Gamma-crystallin C (CRYGC) in Homo sapiens

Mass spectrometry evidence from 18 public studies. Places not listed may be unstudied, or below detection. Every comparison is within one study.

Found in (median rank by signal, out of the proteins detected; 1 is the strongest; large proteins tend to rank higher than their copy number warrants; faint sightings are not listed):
lens  no. 11 of 880 (2 studies, 9 to 13)
anterior lens capsule  no. 500 of 5500 (1 study)
vitreous humor  no. 220 of 600 (2 studies, 23 to 410)
aqueous humor  no. 280 of 740 (6 studies, 130 to 510)
teratoma  no. 960 of 3400 (1 study)
stem cell-derived cardiomyocyte aggregates  no. 1200 of 4000 (1 study)
blood outgrowth endothelial cells  no. 1800 of 8300 (1 study)
cardiac endothelial cells  no. 2300 of 8400 (1 study)
aortic endothelial cells  no. 2400 of 8600 (1 study)
liver endothelial cells  no. 2500 of 8400 (1 study)
brain endothelial cells  no. 3400 of 8500 (1 study)
choroid plexus organoids  no. 3200 of 6300 (1 study)
keratinocytes  no. 2900 of 4900 (1 study)
HUVEC  no. 3800 of 8500 (1 study)
kidney endothelial cells  no. 4100 of 8500 (1 study)

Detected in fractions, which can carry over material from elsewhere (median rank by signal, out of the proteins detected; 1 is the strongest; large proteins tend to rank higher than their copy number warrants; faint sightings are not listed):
lens, urea-insoluble fraction  no. 18 of 400 (1 study)
aqueous humor, depleted of abundant proteins  no. 41 of 530 (1 study)

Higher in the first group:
human SH-SY5Y neuroblastoma cells; differentiation for 10 days vs undifferentiated, wild type: quantified only in WT differentiated 10 (n=3)